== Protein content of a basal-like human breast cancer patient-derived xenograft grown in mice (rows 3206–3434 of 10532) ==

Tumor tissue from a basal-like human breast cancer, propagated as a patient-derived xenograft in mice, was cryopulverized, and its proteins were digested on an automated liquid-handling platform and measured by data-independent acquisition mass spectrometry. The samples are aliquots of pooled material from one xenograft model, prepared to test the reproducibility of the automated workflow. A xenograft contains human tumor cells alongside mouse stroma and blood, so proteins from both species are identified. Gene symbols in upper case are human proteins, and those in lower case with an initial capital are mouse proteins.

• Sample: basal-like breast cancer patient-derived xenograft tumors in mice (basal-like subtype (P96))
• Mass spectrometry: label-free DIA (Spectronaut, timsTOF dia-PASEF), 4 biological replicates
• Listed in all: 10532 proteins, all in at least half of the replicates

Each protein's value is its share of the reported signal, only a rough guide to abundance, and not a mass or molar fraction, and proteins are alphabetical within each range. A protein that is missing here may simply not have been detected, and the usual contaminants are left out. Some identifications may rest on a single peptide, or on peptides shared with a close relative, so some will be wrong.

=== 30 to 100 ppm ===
{"symbol": "ABCB7", "protein_name": "Iron-sulfur clusters transporter ABCB7, mitochondrial", "organism": "Homo sapiens"}
{"symbol": "Acaa2", "protein_name": "3-ketoacyl-CoA thiolase, mitochondrial", "organism": "Mus musculus"}
{"symbol": "ACOX3", "protein_name": "Peroxisomal acyl-coenzyme A oxidase 3", "organism": "Homo sapiens"}
{"symbol": "ADA", "protein_name": "Adenosine deaminase", "organism": "Homo sapiens"}
{"symbol": "Adprh", "protein_name": "ADP-ribosylhydrolase ARH1", "organism": "Mus musculus"}
{"symbol": "Adss1", "protein_name": "Adenylosuccinate synthetase isozyme 1", "organism": "Mus musculus"}
{"symbol": "AKAP8", "protein_name": "A-kinase anchor protein 8", "organism": "Homo sapiens"}
{"symbol": "AKR1C3", "protein_name": "Aldo-keto reductase family 1 member C3", "organism": "Homo sapiens"}
{"symbol": "AKT1", "protein_name": "RAC-alpha serine/threonine-protein kinase", "organism": "Homo sapiens"}
{"symbol": "AKT1S1", "protein_name": "Proline-rich AKT1 substrate 1", "organism": "Homo sapiens"}
{"symbol": "Ambp", "protein_name": "Protein AMBP", "organism": "Mus musculus"}
{"symbol": "ANKZF1", "protein_name": "tRNA endonuclease ANKZF1", "organism": "Homo sapiens"}
{"symbol": "ARFGAP3", "protein_name": "ADP-ribosylation factor GTPase-activating protein 3", "organism": "Homo sapiens"}
{"symbol": "ARMC8", "protein_name": "Armadillo repeat-containing protein 8", "organism": "Homo sapiens"}
{"symbol": "Atic", "protein_name": "Bifunctional purine biosynthesis protein ATIC", "organism": "Mus musculus"}
{"symbol": "Atp5f1d", "protein_name": "ATP synthase F(1) complex subunit delta, mitochondrial", "organism": "Mus musculus"}
{"symbol": "Atp5mg", "protein_name": "ATP synthase F(0) complex subunit g, mitochondrial", "organism": "Mus musculus"}
{"symbol": "Atrx", "protein_name": "Transcriptional regulator ATRX", "organism": "Mus musculus"}
{"symbol": "BAG3", "protein_name": "BAG family molecular chaperone regulator 3", "organism": "Homo sapiens"}
{"symbol": "Bag5", "protein_name": "BAG family molecular chaperone regulator 5", "organism": "Mus musculus"}
{"symbol": "BRAT1", "protein_name": "Integrator complex assembly factor BRAT1", "organism": "Homo sapiens"}
{"symbol": "BRCC3", "protein_name": "Lys-63-specific deubiquitinase BRCC36", "organism": "Homo sapiens"}
{"symbol": "Brd8", "protein_name": "Bromodomain-containing protein 8", "organism": "Mus musculus"}
{"symbol": "CAPN7", "protein_name": "Calpain-7", "organism": "Homo sapiens"}
{"symbol": "CBL", "protein_name": "E3 ubiquitin-protein ligase CBL", "organism": "Homo sapiens"}
{"symbol": "CCNB1", "protein_name": "G2/mitotic-specific cyclin-B1", "organism": "Homo sapiens"}
{"symbol": "Cct6b", "protein_name": "T-complex protein 1 subunit zeta-2", "organism": "Mus musculus"}
{"symbol": "CCZ1B/CCZ1", "protein_name": "Vacuolar fusion protein CCZ1 homolog B", "organism": "Homo sapiens"}
{"symbol": "CD2BP2", "protein_name": "CD2 antigen cytoplasmic tail-binding protein 2", "organism": "Homo sapiens"}
{"symbol": "Cenpv", "protein_name": "Centromere protein V", "organism": "Mus musculus"}
{"symbol": "CETN2", "protein_name": "Centrin-2", "organism": "Homo sapiens"}
{"symbol": "CIAO2B", "protein_name": "Cytosolic iron-sulfur assembly component 2B", "organism": "Homo sapiens"}
{"symbol": "COPS7A", "protein_name": "COP9 signalosome complex subunit 7a", "organism": "Homo sapiens"}
{"symbol": "COQ5", "protein_name": "2-methoxy-6-polyprenyl-1,4-benzoquinol methylase, mitochondrial", "organism": "Homo sapiens"}
{"symbol": "Cpq", "protein_name": "Carboxypeptidase Q", "organism": "Mus musculus"}
{"symbol": "Cs", "protein_name": "Citrate synthase, mitochondrial", "organism": "Mus musculus"}
{"symbol": "DDX41", "protein_name": "Probable ATP-dependent RNA helicase DDX41", "organism": "Homo sapiens"}
{"symbol": "Dhx29", "protein_name": "ATP-dependent RNA helicase DHX29", "organism": "Mus musculus"}
{"symbol": "DNAJC11", "protein_name": "DnaJ homolog subfamily C member 11", "organism": "Homo sapiens"}
{"symbol": "Dnpep", "protein_name": "Aspartyl aminopeptidase", "organism": "Mus musculus"}
{"symbol": "DNTTIP2", "protein_name": "Deoxynucleotidyltransferase terminal-interacting protein 2", "organism": "Homo sapiens"}
{"symbol": "ENPP4", "protein_name": "Bis(5'-adenosyl)-triphosphatase ENPP4", "organism": "Homo sapiens"}
{"symbol": "ENTPD5", "protein_name": "Nucleoside diphosphate phosphatase ENTPD5", "organism": "Homo sapiens"}
{"symbol": "EPB41L5", "protein_name": "Band 4.1-like protein 5", "organism": "Homo sapiens"}
{"symbol": "ERAP1", "protein_name": "Endoplasmic reticulum aminopeptidase 1", "organism": "Homo sapiens"}
{"symbol": "ERBIN", "protein_name": "Erbin", "organism": "Homo sapiens"}
{"symbol": "Ero1a", "protein_name": "ERO1-like protein alpha", "organism": "Mus musculus"}
{"symbol": "ESF1", "protein_name": "ESF1 homolog", "organism": "Homo sapiens"}
{"symbol": "Esyt1", "protein_name": "Extended synaptotagmin-1", "organism": "Mus musculus"}
{"symbol": "EXOC8", "protein_name": "Exocyst complex component 8", "organism": "Homo sapiens"}
{"symbol": "EXOSC1", "protein_name": "Exosome complex component CSL4", "organism": "Homo sapiens"}
{"symbol": "F12", "protein_name": "Coagulation factor XII", "organism": "Mus musculus"}
{"symbol": "FAM110A", "protein_name": "Protein FAM110A", "organism": "Homo sapiens"}
{"symbol": "FAM241B", "protein_name": "Protein FAM241B", "organism": "Homo sapiens"}
{"symbol": "Fasn", "protein_name": "Fatty acid synthase", "organism": "Mus musculus"}
{"symbol": "FKBP15", "protein_name": "FK506-binding protein 15", "organism": "Homo sapiens"}
{"symbol": "FUCA1", "protein_name": "Tissue alpha-L-fucosidase", "organism": "Homo sapiens"}
{"symbol": "GABPA", "protein_name": "GA-binding protein alpha chain", "organism": "Homo sapiens"}
{"symbol": "GATB", "protein_name": "Glutamyl-tRNA(Gln) amidotransferase subunit B, mitochondrial", "organism": "Homo sapiens"}
{"symbol": "Gatm", "protein_name": "Glycine amidinotransferase, mitochondrial", "organism": "Mus musculus"}
{"symbol": "Gimap4", "protein_name": "GTPase IMAP family member 4", "organism": "Mus musculus"}
{"symbol": "GLE1", "protein_name": "mRNA export factor GLE1", "organism": "Homo sapiens"}
{"symbol": "GNA13", "protein_name": "Guanine nucleotide-binding protein subunit alpha-13", "organism": "Homo sapiens"}
{"symbol": "GNL2", "protein_name": "Nucleolar GTP-binding protein 2", "organism": "Homo sapiens"}
{"symbol": "GOLGA5", "protein_name": "Golgin subfamily A member 5", "organism": "Homo sapiens"}
{"symbol": "GOPC", "protein_name": "Golgi-associated PDZ and coiled-coil motif-containing protein", "organism": "Homo sapiens"}
{"symbol": "Got1", "protein_name": "Aspartate aminotransferase, cytoplasmic", "organism": "Mus musculus"}
{"symbol": "Gpd1l", "protein_name": "Glycerol-3-phosphate dehydrogenase 1-like protein", "organism": "Mus musculus"}
{"symbol": "Gpld1", "protein_name": "Phosphatidylinositol-glycan-specific phospholipase D", "organism": "Mus musculus"}
{"symbol": "GPT", "protein_name": "Alanine aminotransferase 1", "organism": "Homo sapiens"}
{"symbol": "GSTCD", "protein_name": "Glutathione S-transferase C-terminal domain-containing protein", "organism": "Homo sapiens"}
{"symbol": "Gstm2", "protein_name": "Glutathione S-transferase Mu 2", "organism": "Mus musculus"}
{"symbol": "GTF3C1", "protein_name": "General transcription factor 3C polypeptide 1", "organism": "Homo sapiens"}
{"symbol": "H2-D1", "protein_name": "H-2 class I histocompatibility antigen, D-B alpha chain", "organism": "Mus musculus"}
{"symbol": "HCCS", "protein_name": "Holocytochrome c-type synthase", "organism": "Homo sapiens"}
{"symbol": "HDHD3", "protein_name": "Haloacid dehalogenase-like hydrolase domain-containing protein 3", "organism": "Homo sapiens"}
{"symbol": "HID1", "protein_name": "Protein HID1", "organism": "Homo sapiens"}
{"symbol": "HSDL2", "protein_name": "Hydroxysteroid dehydrogenase-like protein 2", "organism": "Homo sapiens"}
{"symbol": "Hsp90aa1", "protein_name": "Heat shock protein HSP 90-alpha", "organism": "Mus musculus"}
{"symbol": "HSP90AB3P", "protein_name": "Putative heat shock protein HSP 90-beta-3", "organism": "Homo sapiens"}
{"symbol": "HSP90B2P", "protein_name": "Putative endoplasmin-like protein", "organism": "Homo sapiens"}
{"symbol": "Htra1", "protein_name": "Serine protease HTRA1", "organism": "Mus musculus"}
{"symbol": "IFI30", "protein_name": "Gamma-interferon-inducible lysosomal thiol reductase", "organism": "Homo sapiens"}
{"symbol": "IMPA1", "protein_name": "Inositol monophosphatase 1", "organism": "Homo sapiens"}
{"symbol": "INTS13", "protein_name": "Integrator complex subunit 13", "organism": "Homo sapiens"}
{"symbol": "INTS5", "protein_name": "Integrator complex subunit 5", "organism": "Homo sapiens"}
{"symbol": "IPO11", "protein_name": "Importin-11", "organism": "Homo sapiens"}
{"symbol": "IRF2BP1", "protein_name": "Interferon regulatory factor 2-binding protein 1", "organism": "Homo sapiens"}
{"symbol": "KDM4B", "protein_name": "Lysine-specific demethylase 4B", "organism": "Homo sapiens"}
{"symbol": "KDM5C", "protein_name": "Lysine-specific demethylase 5C", "organism": "Homo sapiens"}
{"symbol": "KIF11", "protein_name": "Kinesin-like protein KIF11", "organism": "Homo sapiens"}
{"symbol": "KIF23", "protein_name": "Kinesin-like protein KIF23", "organism": "Homo sapiens"}
{"symbol": "KIFBP", "protein_name": "KIF-binding protein", "organism": "Homo sapiens"}
{"symbol": "KRR1", "protein_name": "KRR1 small subunit processome component homolog", "organism": "Homo sapiens"}
{"symbol": "Krt19", "protein_name": "Keratin, type I cytoskeletal 19", "organism": "Mus musculus"}
{"symbol": "LAGE3", "protein_name": "EKC/KEOPS complex subunit LAGE3", "organism": "Homo sapiens"}
{"symbol": "LAS1L", "protein_name": "Ribosomal biogenesis protein LAS1L", "organism": "Homo sapiens"}
{"symbol": "LNPEP", "protein_name": "Leucyl-cystinyl aminopeptidase", "organism": "Homo sapiens"}
{"symbol": "LRRFIP1", "protein_name": "Leucine-rich repeat flightless-interacting protein 1", "organism": "Homo sapiens"}
{"symbol": "LSR", "protein_name": "Lipolysis-stimulated lipoprotein receptor", "organism": "Homo sapiens"}
{"symbol": "Lxn", "protein_name": "Latexin", "organism": "Mus musculus"}
{"symbol": "MAP2K2", "protein_name": "Dual specificity mitogen-activated protein kinase kinase 2", "organism": "Homo sapiens"}
{"symbol": "MARK3", "protein_name": "MAP/microtubule affinity-regulating kinase 3", "organism": "Homo sapiens"}
{"symbol": "Mbnl1", "protein_name": "Muscleblind-like protein 1", "organism": "Mus musculus"}
{"symbol": "Mcf2l", "protein_name": "Guanine nucleotide exchange factor DBS", "organism": "Mus musculus"}
{"symbol": "MED1", "protein_name": "Mediator of RNA polymerase II transcription subunit 1", "organism": "Homo sapiens"}
{"symbol": "MED12", "protein_name": "Mediator of RNA polymerase II transcription subunit 12", "organism": "Homo sapiens"}
{"symbol": "MED15", "protein_name": "Mediator of RNA polymerase II transcription subunit 15", "organism": "Homo sapiens"}
{"symbol": "MED16", "protein_name": "Mediator of RNA polymerase II transcription subunit 16", "organism": "Homo sapiens"}
{"symbol": "MGST1", "protein_name": "Microsomal glutathione S-transferase 1", "organism": "Homo sapiens"}
{"symbol": "MIA3", "protein_name": "Transport and Golgi organization protein 1 homolog", "organism": "Homo sapiens"}
{"symbol": "MIPEP", "protein_name": "Mitochondrial intermediate peptidase", "organism": "Homo sapiens"}
{"symbol": "Mmut", "protein_name": "Methylmalonyl-CoA mutase, mitochondrial", "organism": "Mus musculus"}
{"symbol": "MPI", "protein_name": "Mannose-6-phosphate isomerase", "organism": "Homo sapiens"}
{"symbol": "Mpp1", "protein_name": "55 kDa erythrocyte membrane protein", "organism": "Mus musculus"}
{"symbol": "Mrc1", "protein_name": "Macrophage mannose receptor 1", "organism": "Mus musculus"}
{"symbol": "MRPL38", "protein_name": "Large ribosomal subunit protein mL38", "organism": "Homo sapiens"}
{"symbol": "MRPS33", "protein_name": "Small ribosomal subunit protein mS33", "organism": "Homo sapiens"}
{"symbol": "MSH3", "protein_name": "DNA mismatch repair protein Msh3", "organism": "Homo sapiens"}
{"symbol": "MTHFS", "protein_name": "5-formyltetrahydrofolate cyclo-ligase", "organism": "Homo sapiens"}
{"symbol": "MTPAP", "protein_name": "Poly(A) RNA polymerase, mitochondrial", "organism": "Homo sapiens"}
{"symbol": "MVB12A", "protein_name": "Multivesicular body subunit 12A", "organism": "Homo sapiens"}
{"symbol": "MZT2B", "protein_name": "Mitotic-spindle organizing protein 2B", "organism": "Homo sapiens"}
{"symbol": "NAPRT", "protein_name": "Nicotinate phosphoribosyltransferase", "organism": "Homo sapiens"}
{"symbol": "NCSTN", "protein_name": "Nicastrin", "organism": "Homo sapiens"}
{"symbol": "NEU1", "protein_name": "Sialidase-1", "organism": "Homo sapiens"}
{"symbol": "NFIC", "protein_name": "Nuclear factor 1 C-type", "organism": "Homo sapiens"}
{"symbol": "NOC4L", "protein_name": "Nucleolar complex protein 4 homolog", "organism": "Homo sapiens"}
{"symbol": "NOL6", "protein_name": "Nucleolar protein 6", "organism": "Homo sapiens"}
{"symbol": "NOP16", "protein_name": "Nucleolar protein 16", "organism": "Homo sapiens"}
{"symbol": "NOSIP", "protein_name": "Nitric oxide synthase-interacting protein", "organism": "Homo sapiens"}
{"symbol": "Npepl1", "protein_name": "Probable aminopeptidase NPEPL1", "organism": "Mus musculus"}
{"symbol": "Oat", "protein_name": "Ornithine aminotransferase, mitochondrial", "organism": "Mus musculus"}
{"symbol": "OLFM4", "protein_name": "Olfactomedin-4", "organism": "Homo sapiens"}
{"symbol": "OSBPL2", "protein_name": "Oxysterol-binding protein-related protein 2", "organism": "Homo sapiens"}
{"symbol": "OSBPL5", "protein_name": "Oxysterol-binding protein-related protein 5", "organism": "Homo sapiens"}
{"symbol": "PARVB", "protein_name": "Beta-parvin", "organism": "Homo sapiens"}
{"symbol": "PGGT1B", "protein_name": "Geranylgeranyl transferase type-1 subunit beta", "organism": "Homo sapiens"}
{"symbol": "PHF14", "protein_name": "PHD finger protein 14", "organism": "Homo sapiens"}
{"symbol": "PHKB", "protein_name": "Phosphorylase b kinase regulatory subunit beta", "organism": "Homo sapiens"}
{"symbol": "PIGK", "protein_name": "GPI-anchor transamidase", "organism": "Homo sapiens"}
{"symbol": "PKN1", "protein_name": "Serine/threonine-protein kinase N1", "organism": "Homo sapiens"}
{"symbol": "PLBD1", "protein_name": "Phospholipase B-like 1", "organism": "Homo sapiens"}
{"symbol": "PLXNB2", "protein_name": "Plexin-B2", "organism": "Homo sapiens"}
{"symbol": "POLR1B", "protein_name": "DNA-directed RNA polymerase I subunit RPA2", "organism": "Homo sapiens"}
{"symbol": "PPIC", "protein_name": "Peptidyl-prolyl cis-trans isomerase C", "organism": "Homo sapiens"}
{"symbol": "PPIL4", "protein_name": "Peptidyl-prolyl cis-trans isomerase-like 4", "organism": "Homo sapiens"}
{"symbol": "PPP1R12A", "protein_name": "Protein phosphatase 1 regulatory subunit 12A", "organism": "Homo sapiens"}
{"symbol": "PPP4R1", "protein_name": "Serine/threonine-protein phosphatase 4 regulatory subunit 1", "organism": "Homo sapiens"}
{"symbol": "PRPS2", "protein_name": "Ribose-phosphate pyrophosphokinase 2", "organism": "Homo sapiens"}
{"symbol": "PSMG2", "protein_name": "Proteasome assembly chaperone 2", "organism": "Homo sapiens"}
{"symbol": "PTBP3", "protein_name": "Polypyrimidine tract-binding protein 3", "organism": "Homo sapiens"}
{"symbol": "PTDSS1", "protein_name": "Phosphatidylserine synthase 1", "organism": "Homo sapiens"}
{"symbol": "Ptpa", "protein_name": "Serine/threonine-protein phosphatase 2A activator", "organism": "Mus musculus"}
{"symbol": "PTPN2", "protein_name": "Tyrosine-protein phosphatase non-receptor type 2", "organism": "Homo sapiens"}
{"symbol": "PTPRA", "protein_name": "Receptor-type tyrosine-protein phosphatase alpha", "organism": "Homo sapiens"}
{"symbol": "RAB11FIP1", "protein_name": "Rab11 family-interacting protein 1", "organism": "Homo sapiens"}
{"symbol": "RAB22A", "protein_name": "Ras-related protein Rab-22A", "organism": "Homo sapiens"}
{"symbol": "RAB33B", "protein_name": "Ras-related protein Rab-33B", "organism": "Homo sapiens"}
{"symbol": "RAB34", "protein_name": "Ras-related protein Rab-34", "organism": "Homo sapiens"}
{"symbol": "RAB3IL1", "protein_name": "Guanine nucleotide exchange factor for Rab-3A", "organism": "Homo sapiens"}
{"symbol": "RAB6C", "protein_name": "Ras-related protein Rab-6C", "organism": "Homo sapiens"}
{"symbol": "RABAC1", "protein_name": "Prenylated Rab acceptor protein 1", "organism": "Homo sapiens"}
{"symbol": "RALGAPA1", "protein_name": "Ral GTPase-activating protein subunit alpha-1", "organism": "Homo sapiens"}
{"symbol": "RAPH1", "protein_name": "Ras-associated and pleckstrin homology domains-containing protein 1", "organism": "Homo sapiens"}
{"symbol": "RASAL1", "protein_name": "RasGAP-activating-like protein 1", "organism": "Homo sapiens"}
{"symbol": "Rbp4", "protein_name": "Retinol-binding protein 4", "organism": "Mus musculus"}
{"symbol": "RIMOC1", "protein_name": "RAB7A-interacting MON1-CCZ1 complex subunit 1", "organism": "Homo sapiens"}
{"symbol": "RNF14", "protein_name": "E3 ubiquitin-protein ligase RNF14", "organism": "Homo sapiens"}
{"symbol": "RNGTT", "protein_name": "mRNA-capping enzyme", "organism": "Homo sapiens"}
{"symbol": "RPA2", "protein_name": "Replication protein A 32 kDa subunit", "organism": "Homo sapiens"}
{"symbol": "RSRC2", "protein_name": "Arginine/serine-rich coiled-coil protein 2", "organism": "Homo sapiens"}
{"symbol": "RTF2", "protein_name": "Replication termination factor 2", "organism": "Homo sapiens"}
{"symbol": "RTKN", "protein_name": "Rhotekin", "organism": "Homo sapiens"}
{"symbol": "SAAL1", "protein_name": "Protein SAAL1", "organism": "Homo sapiens"}
{"symbol": "Samm50", "protein_name": "Sorting and assembly machinery component 50 homolog", "organism": "Mus musculus"}
{"symbol": "SDF2L1", "protein_name": "Stromal cell-derived factor 2-like protein 1", "organism": "Homo sapiens"}
{"symbol": "Sec31a", "protein_name": "Protein transport protein Sec31A", "organism": "Mus musculus"}
{"symbol": "SELENOH", "protein_name": "Selenoprotein H", "organism": "Homo sapiens"}
{"symbol": "SEPTIN5", "protein_name": "Septin-5", "organism": "Homo sapiens"}
{"symbol": "SERPINB1", "protein_name": "Leukocyte elastase inhibitor", "organism": "Homo sapiens"}
{"symbol": "SERPING1", "protein_name": "Plasma protease C1 inhibitor", "organism": "Homo sapiens"}
{"symbol": "SH3BP1", "protein_name": "SH3 domain-binding protein 1", "organism": "Homo sapiens"}
{"symbol": "SIRT3", "protein_name": "NAD-dependent protein deacetylase sirtuin-3, mitochondrial", "organism": "Homo sapiens"}
{"symbol": "SLC25A22", "protein_name": "Mitochondrial glutamate carrier 1", "organism": "Homo sapiens"}
{"symbol": "SLC27A4", "protein_name": "Long-chain fatty acid transport protein 4", "organism": "Homo sapiens"}
{"symbol": "SLC30A9", "protein_name": "Proton-coupled zinc antiporter SLC30A9, mitochondrial", "organism": "Homo sapiens"}
{"symbol": "SLC5A6", "protein_name": "Sodium-dependent multivitamin transporter", "organism": "Homo sapiens"}
{"symbol": "SNAP29", "protein_name": "Synaptosomal-associated protein 29", "organism": "Homo sapiens"}
{"symbol": "SNX17", "protein_name": "Sorting nexin-17", "organism": "Homo sapiens"}
{"symbol": "SNX18", "protein_name": "Sorting nexin-18", "organism": "Homo sapiens"}
{"symbol": "SNX27", "protein_name": "Sorting nexin-27", "organism": "Homo sapiens"}
{"symbol": "Sod1", "protein_name": "Superoxide dismutase [Cu-Zn]", "organism": "Mus musculus"}
{"symbol": "SPAG9", "protein_name": "C-Jun-amino-terminal kinase-interacting protein 4", "organism": "Homo sapiens"}
{"symbol": "SPEN", "protein_name": "Msx2-interacting protein", "organism": "Homo sapiens"}
{"symbol": "SPIN2A/SPIN2B", "protein_name": "Spindlin-2A", "organism": "Homo sapiens"}
{"symbol": "SPRYD4", "protein_name": "SPRY domain-containing protein 4", "organism": "Homo sapiens"}
{"symbol": "Srl", "protein_name": "Sarcalumenin", "organism": "Mus musculus"}
{"symbol": "STK24", "protein_name": "Serine/threonine-protein kinase 24", "organism": "Homo sapiens"}
{"symbol": "TACO1", "protein_name": "Translational activator of cytochrome c oxidase 1", "organism": "Homo sapiens"}
{"symbol": "TAF4", "protein_name": "Transcription initiation factor TFIID subunit 4", "organism": "Homo sapiens"}
{"symbol": "Taldo1", "protein_name": "Transaldolase", "organism": "Mus musculus"}
{"symbol": "TBCD", "protein_name": "Tubulin-specific chaperone D", "organism": "Homo sapiens"}
{"symbol": "TCEAL4", "protein_name": "Transcription elongation factor A protein-like 4", "organism": "Homo sapiens"}
{"symbol": "TELO2", "protein_name": "Telomere length regulation protein TEL2 homolog", "organism": "Homo sapiens"}
{"symbol": "TFB1M", "protein_name": "Dimethyladenosine transferase 1, mitochondrial", "organism": "Homo sapiens"}
{"symbol": "TMEM126A", "protein_name": "Transmembrane protein 126A", "organism": "Homo sapiens"}
{"symbol": "TMLHE", "protein_name": "Trimethyllysine dioxygenase, mitochondrial", "organism": "Homo sapiens"}
{"symbol": "TRAPPC4", "protein_name": "Trafficking protein particle complex subunit 4", "organism": "Homo sapiens"}
{"symbol": "TRIP11", "protein_name": "Thyroid receptor-interacting protein 11", "organism": "Homo sapiens"}
{"symbol": "TSC22D1", "protein_name": "TSC22 domain family protein 1", "organism": "Homo sapiens"}
{"symbol": "TUBGCP2", "protein_name": "Gamma-tubulin complex component 2", "organism": "Homo sapiens"}
{"symbol": "Txnrd1", "protein_name": "Thioredoxin reductase 1, cytoplasmic", "organism": "Mus musculus"}
{"symbol": "Uba5", "protein_name": "Ubiquitin-like modifier-activating enzyme 5", "organism": "Mus musculus"}
{"symbol": "Ubap2", "protein_name": "Ubiquitin-associated protein 2", "organism": "Mus musculus"}
{"symbol": "UBE2Q2", "protein_name": "Ubiquitin-conjugating enzyme E2 Q2", "organism": "Homo sapiens"}
{"symbol": "UFSP2", "protein_name": "Ufm1-specific protease 2", "organism": "Homo sapiens"}
{"symbol": "UNC119B", "protein_name": "Protein unc-119 homolog B", "organism": "Homo sapiens"}
{"symbol": "Urod", "protein_name": "Uroporphyrinogen decarboxylase", "organism": "Mus musculus"}
{"symbol": "USP28", "protein_name": "Ubiquitin carboxyl-terminal hydrolase 28", "organism": "Homo sapiens"}
{"symbol": "UTP25", "protein_name": "U3 small nucleolar RNA-associated protein 25 homolog", "organism": "Homo sapiens"}
{"symbol": "VAMP3", "protein_name": "Vesicle-associated membrane protein 3", "organism": "Homo sapiens"}
{"symbol": "VAMP7", "protein_name": "Vesicle-associated membrane protein 7", "organism": "Homo sapiens"}
{"symbol": "VCPIP1", "protein_name": "Deubiquitinating protein VCPIP1", "organism": "Homo sapiens"}
{"symbol": "WTAP", "protein_name": "Pre-mRNA-splicing regulator WTAP", "organism": "Homo sapiens"}
{"symbol": "Xdh", "protein_name": "Xanthine dehydrogenase/oxidase", "organism": "Mus musculus"}
{"symbol": "ZNF185", "protein_name": "Zinc finger protein 185", "organism": "Homo sapiens"}
{"symbol": "ZNF598", "protein_name": "E3 ubiquitin-protein ligase ZNF598", "organism": "Homo sapiens"}
{"symbol": "ZNF830", "protein_name": "Zinc finger protein 830", "organism": "Homo sapiens"}